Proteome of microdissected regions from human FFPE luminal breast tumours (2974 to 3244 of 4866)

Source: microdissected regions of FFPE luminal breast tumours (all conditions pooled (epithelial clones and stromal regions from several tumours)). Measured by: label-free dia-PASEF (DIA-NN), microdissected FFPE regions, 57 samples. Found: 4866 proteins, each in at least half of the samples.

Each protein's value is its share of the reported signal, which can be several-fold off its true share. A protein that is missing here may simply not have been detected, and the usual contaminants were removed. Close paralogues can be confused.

gene	name	share (ppm)
MAP2K6	Dual specificity mitogen-activated protein kinase kinase 6	33
NECAP1	Adaptin ear-binding coat-associated protein 1	33
TXNRD2	Thioredoxin reductase 2, mitochondrial	33
PPID	Peptidyl-prolyl cis-trans isomerase D	33
ZNRF2	E3 ubiquitin-protein ligase ZNRF2	33
NCOR2	Nuclear receptor corepressor 2	33
GET4	Golgi to ER traffic protein 4 homolog	33
EEIG1	Early estrogen-induced gene 1 protein	32
RBM47	RNA-binding protein 47	32
SEC61A1	Protein transport protein Sec61 subunit alpha isoform 1	32
WDR82	WD repeat-containing protein 82	32
DYSF	Dysferlin	32
GRSF1	G-rich sequence factor 1	32
HMGN5	High mobility group nucleosome-binding domain-containing protein 5	32
TSR1	Pre-rRNA-processing protein TSR1 homolog	32
CUX1	Homeobox protein cut-like 1	32
AGPS	Alkyldihydroxyacetonephosphate synthase, peroxisomal	32
GBF1	Golgi-specific brefeldin A-resistance guanine nucleotide exchange factor 1	32
WTAP	Pre-mRNA-splicing regulator WTAP	32
PPIG	Peptidyl-prolyl cis-trans isomerase G	32
BIN1	Myc box-dependent-interacting protein 1	32
MAN2A1	Alpha-mannosidase 2	32
RBCK1	RanBP-type and C3HC4-type zinc finger-containing protein 1	32
LRCH1	Leucine-rich repeat and calponin homology domain-containing protein 1	32
NUDT19	Acyl-coenzyme A diphosphatase NUDT19	32
GOLGA1	Golgin subfamily A member 1	32
ARHGEF18	Rho guanine nucleotide exchange factor 18	32
GALNT7	N-acetylgalactosaminyltransferase 7	32
SGPL1	Sphingosine-1-phosphate lyase 1	32
RRS1	Ribosome biogenesis regulatory protein homolog	32
CUL3	Cullin-3	32
TRMT6	tRNA (adenine(58)-N(1))-methyltransferase non-catalytic subunit TRM6	32
NHSL3	NHS-like protein 3	32
IRF3	Interferon regulatory factor 3	32
RBP4	Retinol-binding protein 4	32
DTNBP1	Dysbindin	32
LEMD3	Inner nuclear membrane protein Man1	32
GALNT1	Polypeptide N-acetylgalactosaminyltransferase 1	32
AP3D1	AP-3 complex subunit delta-1	32
DBT	Lipoamide acyltransferase component of branched-chain alpha-keto acid dehydrogenase complex, mitochondrial	32
NUDT4	Diphosphoinositol polyphosphate phosphohydrolase 2	32
UBQLN1	Ubiquilin-1	32
ASAP1	Arf-GAP with SH3 domain, ANK repeat and PH domain-containing protein 1	31
AIF1	Allograft inflammatory factor 1	31
METAP1	Methionine aminopeptidase 1	31
ME3	NADP-dependent malic enzyme, mitochondrial	31
NECTIN4	Nectin-4	31
ELP3	Elongator complex protein 3	31
MPI	Mannose-6-phosphate isomerase	31
AP1G2	AP-1 complex subunit gamma-like 2	31
PSME3	Proteasome activator complex subunit 3	31
PDS5B	Sister chromatid cohesion protein PDS5 homolog B	31
NUP205	Nuclear pore complex protein Nup205	31
S100A9	Protein S100-A9	31
LAS1L	Ribosomal biogenesis protein LAS1L	31
RANBP10	Ran-binding protein 10	31
PDGFRB	Platelet-derived growth factor receptor beta	31
ATP2B1	Plasma membrane calcium-transporting ATPase 1	31
FXN	Frataxin, mitochondrial	31
FAHD1	Oxaloacetate tautomerase FAHD1, mitochondrial	31
SAMD1	Sterile alpha motif domain-containing protein 1	31
DDX41	Probable ATP-dependent RNA helicase DDX41	31
PGM5	Phosphoglucomutase-like protein 5	31
EXD2	Exonuclease 3'-5' domain-containing protein 2	31
CIAO3	Cytosolic iron-sulfur assembly component 3	31
NR2C2	Nuclear receptor subfamily 2 group C member 2	31
PUS7	Pseudouridylate synthase 7 homolog	31
AARSD1	Alanyl-tRNA editing protein Aarsd1	31
CFD	Complement factor D	31
TBC1D4	TBC1 domain family member 4	31
CRLF3	Cytokine receptor-like factor 3	31
PTRHD1	Putative peptidyl-tRNA hydrolase PTRHD1	31
MRPS25	Small ribosomal subunit protein mS25	31
TACC1	Transforming acidic coiled-coil-containing protein 1	31
ACE	Angiotensin-converting enzyme	31
SEPHS2	Selenide, water dikinase 2	31
CPPED1	Serine/threonine-protein phosphatase CPPED1	31
BET1L	BET1-like protein	31
HSPB6	Heat shock protein beta-6	31
BANF1	Barrier-to-autointegration factor	31
ATG16L1	Autophagy-related protein 16-1	31
ELF1	ETS-related transcription factor Elf-1	31
MYO5C	Unconventional myosin-Vc	31
ZC3H18	Zinc finger CCCH domain-containing protein 18	31
TP53I3	Quinone oxidoreductase PIG3	31
CSNK1E	Casein kinase I isoform epsilon	31
IL6ST	Interleukin-6 receptor subunit beta	31
STX16	Syntaxin-16	31
PLRG1	Pleiotropic regulator 1	31
S100A13	Protein S100-A13	31
NUP37	Nucleoporin Nup37	31
MRPL41	Large ribosomal subunit protein mL41	31
ISY1	Pre-mRNA-splicing factor ISY1 homolog	31
IFIT1	Antiviral innate immune response effector IFIT1	31
WDR11	WD repeat-containing protein 11	31
DHX29	ATP-dependent RNA helicase DHX29	31
PDIA5	Protein disulfide-isomerase A5	31
UBXN7	UBX domain-containing protein 7	31
HPF1	Histone PARylation factor 1	31
VPS39	Vam6/Vps39-like protein	31
MRPL44	Large ribosomal subunit protein mL44	31
PARP9	Protein mono-ADP-ribosyltransferase PARP9	31
FAM3C	Protein FAM3C	31
DLG3	Disks large homolog 3	31
DHRS1	Dehydrogenase/reductase SDR family member 1	31
SCAF8	SR-related and CTD-associated factor 8	31
TFCP2	Alpha-globin transcription factor CP2	31
ARHGAP25	Rho GTPase-activating protein 25	31
STX8	Syntaxin-8	31
ADNP	Activity-dependent neuroprotector homeobox protein	31
HDHD3	Haloacid dehalogenase-like hydrolase domain-containing protein 3	31
RALA	Ras-related protein Ral-A	30
AKT1S1	Proline-rich AKT1 substrate 1	30
ATXN3	Ataxin-3	30
BCL2L1	Bcl-2-like protein 1	30
GGACT	Gamma-glutamylaminecyclotransferase	30
LSS	Lanosterol synthase	30
DCK	Deoxycytidine kinase	30
SEH1L	Nucleoporin SEH1	30
LSM14B	Protein LSM14 homolog B	30
FAM114A2	Protein FAM114A2	30
CTR9	RNA polymerase-associated protein CTR9 homolog	30
PODXL	Podocalyxin	30
PPP2R5D	Serine/threonine-protein phosphatase 2A 56 kDa regulatory subunit delta isoform	30
KRI1	Protein KRI1 homolog	30
EIF2B4	Translation initiation factor eIF2B subunit delta	30
CIC	Protein capicua homolog	30
PTGR1	Prostaglandin reductase 1	30
GALK2	N-acetylgalactosamine kinase	30
NOP9	Nucleolar protein 9	30
TJP3	Tight junction protein ZO-3	30
DPP9	Dipeptidyl peptidase 9	30
TMEM205	Transmembrane protein 205	30
SYTL1	Synaptotagmin-like protein 1	30
PXDN	Peroxidasin homolog	30
M6PR	Cation-dependent mannose-6-phosphate receptor	30
NDC1	Nucleoporin NDC1	30
KIF13A	Kinesin-like protein KIF13A	30
UBXN6	UBX domain-containing protein 6	30
UBR5	E3 ubiquitin-protein ligase UBR5	30
CFAP20	Cilia- and flagella-associated protein 20	30
ZC3H14	Zinc finger CCCH domain-containing protein 14	30
SFXN2	Sideroflexin-2	30
RRAS	Ras-related protein R-Ras	30
ADGRE5	Adhesion G protein-coupled receptor E5	30
BIN2	Bridging integrator 2	30
CELSR1	Cadherin EGF LAG seven-pass G-type receptor 1	30
ASCC2	Activating signal cointegrator 1 complex subunit 2	30
SAMM50	Sorting and assembly machinery component 50 homolog	30
STAT6	Signal transducer and activator of transcription 6	30
TMED2	Transmembrane emp24 domain-containing protein 2	30
ECHDC3	Enoyl-CoA hydratase domain-containing protein 3, mitochondrial	30
HARS2	Histidine--tRNA ligase, mitochondrial	30
BYSL	Bystin	30
HTRA2	Serine protease HTRA2, mitochondrial	30
MAP2K3	Dual specificity mitogen-activated protein kinase kinase 3	30
CDKAL1	Threonylcarbamoyladenosine tRNA methylthiotransferase	30
PGGT1B	Geranylgeranyl transferase type-1 subunit beta	30
ATP6AP1	V-type proton ATPase subunit S1	30
ATXN2	Ataxin-2	30
BCL2L11	Bcl-2-like protein 11	30
STAU2	Double-stranded RNA-binding protein Staufen homolog 2	30
AUP1	Lipid droplet-regulating VLDL assembly factor AUP1	30
LGALS8	Galectin-8	30
TANGO2	Transport and Golgi organization protein 2 homolog	30
ELMO2	Engulfment and cell motility protein 2	30
ZCCHC8	Zinc finger CCHC domain-containing protein 8	30
GATAD2B	Transcriptional repressor p66-beta	29
NELFB	Negative elongation factor B	29
RASAL3	RAS protein activator like-3	29
ANKS1A	Ankyrin repeat and SAM domain-containing protein 1A	29
GCC1	GRIP and coiled-coil domain-containing protein 1	29
PPP3CC	Serine/threonine-protein phosphatase 2B catalytic subunit gamma isoform	29
C2	Complement C2	29
RANBP9	Ran-binding protein 9	29
PSMD8	26S proteasome non-ATPase regulatory subunit 8	29
CSPG4	Chondroitin sulfate proteoglycan 4	29
STAM	Signal transducing adapter molecule 1	29
TRAPPC9	Trafficking protein particle complex subunit 9	29
MRPS24	Small ribosomal subunit protein uS3m	29
YTHDC2	3'-5' RNA helicase YTHDC2	29
TFAP2A	Transcription factor AP-2-alpha	29
KEAP1	Kelch-like ECH-associated protein 1	29
MRPL1	Large ribosomal subunit protein uL1m	29
BCAS3	BCAS3 microtubule associated cell migration factor	29
CHD2	Chromodomain-helicase-DNA-binding protein 2	29
UBE2R2	Ubiquitin-conjugating enzyme E2 R2	29
RANBP3	Ran-binding protein 3	29
NUP155	Nuclear pore complex protein Nup155	29
WDFY1	WD repeat and FYVE domain-containing protein 1	29
DCUN1D1	DCN1-like protein 1	29
ITGA3	Integrin alpha-3	29
EXOSC9	Exosome complex component RRP45	29
CASK	Peripheral plasma membrane protein CASK	29
SCAF4	SR-related and CTD-associated factor 4	29
RFX1	MHC class II regulatory factor RFX1	29
PLAA	Phospholipase A-2-activating protein	29
TNFAIP2	Tumor necrosis factor alpha-induced protein 2	29
TXLNA	Alpha-taxilin	29
CILP2	Cartilage intermediate layer protein 2	29
TMEM238	Transmembrane protein 238	29
CLASP1	CLIP-associating protein 1	29
PON2	Serum paraoxonase/arylesterase 2	29
NRAS	GTPase NRas	29
RBM6	RNA-binding protein 6	29
EP300	Histone acetyltransferase p300	29
B3GAT3	Galactosylgalactosylxylosylprotein 3-beta-glucuronosyltransferase 3	29
EIF3M	Eukaryotic translation initiation factor 3 subunit M	29
G3BP2	Ras GTPase-activating protein-binding protein 2	29
STAG2	Cohesin subunit SA-2	29
CD248	Endosialin	29
ARAF	Serine/threonine-protein kinase A-Raf	29
CPD	Carboxypeptidase D	29
ACTR10	Actin-related protein 10	29
PTP4A2	Protein tyrosine phosphatase type IVA 2	29
RGS19	Regulator of G-protein signaling 19	29
PRPF38A	Pre-mRNA-splicing factor 38A	29
DUT	Deoxyuridine 5'-triphosphate nucleotidohydrolase, mitochondrial	29
DAP3	Small ribosomal subunit protein mS29	29
OSBPL1A	Oxysterol-binding protein-related protein 1	29
SUGP1	SURP and G-patch domain-containing protein 1	29
GGT1	Glutathione hydrolase 1 proenzyme	29
IGLV8-61	Immunoglobulin lambda variable 8-61	29
BCL2L13	Bcl-2-like protein 13	29
PAWR	PRKC apoptosis WT1 regulator protein	29
ZC3HC1	Zinc finger C3HC-type protein 1	29
SAP18	Histone deacetylase complex subunit SAP18	29
SCP2	Sterol carrier protein 2	29
DMAP1	DNA methyltransferase 1-associated protein 1	29
DOCK7	Dedicator of cytokinesis protein 7	29
CDIPT	CDP-diacylglycerol--inositol 3-phosphatidyltransferase	29
CSNK2B	Casein kinase II subunit beta	28
CRYAB	Alpha-crystallin B chain	28
EMC2	ER membrane protein complex subunit 2	28
MIPEP	Mitochondrial intermediate peptidase	28
EXOC5	Exocyst complex component 5	28
MYO1E	Unconventional myosin-Ie	28
STK10	Serine/threonine-protein kinase 10	28
DHCR7	7-dehydrocholesterol reductase	28
GUK1	Guanylate kinase	28
SMAD3	Mothers against decapentaplegic homolog 3	28
TLE5	TLE family member 5	28
TBC1D22A	TBC1 domain family member 22A	28
DGKA	Diacylglycerol kinase alpha	28
NOP10	H/ACA ribonucleoprotein complex subunit 3	28
CTNNBL1	Beta-catenin-like protein 1	28
BPGM	Bisphosphoglycerate mutase	28
BNIP1	Vesicle transport protein SEC20	28
SPOUT1	28S rRNA (uridine-N(3))-methyltransferase	28
FAM107B	Protein FAM107B	28
CISD1	CDGSH iron-sulfur domain-containing protein 1	28
SIRT5	NAD-dependent protein deacylase sirtuin-5, mitochondrial	28
EIF4EBP1	Eukaryotic translation initiation factor 4E-binding protein 1	28
PIK3C3	Phosphatidylinositol 3-kinase catalytic subunit type 3	28
THOC1	THO complex subunit 1	28
WASHC2C	WASH complex subunit 2C	28
UBP1	Upstream-binding protein 1	28
COPS6	COP9 signalosome complex subunit 6	28
MRPL2	Large ribosomal subunit protein uL2m	28
NMNAT3	Nicotinamide/nicotinic acid mononucleotide adenylyltransferase 3	28
PCF11	Pre-mRNA cleavage complex 2 protein Pcf11	28
CMPK2	UMP-CMP kinase 2, mitochondrial	28
OPTN	Optineurin	28
BABAM1	BRISC and BRCA1-A complex member 1	28
ITGA7	Integrin alpha-7	28
KLC2	Kinesin light chain 2	28
GTF2B	Transcription initiation factor IIB	28
SMAD1	Mothers against decapentaplegic homolog 1	28
UBR7	Putative E3 ubiquitin-protein ligase UBR7	28
HAX1	HCLS1-associated protein X-1	28
SPATS2L	SPATS2-like protein	28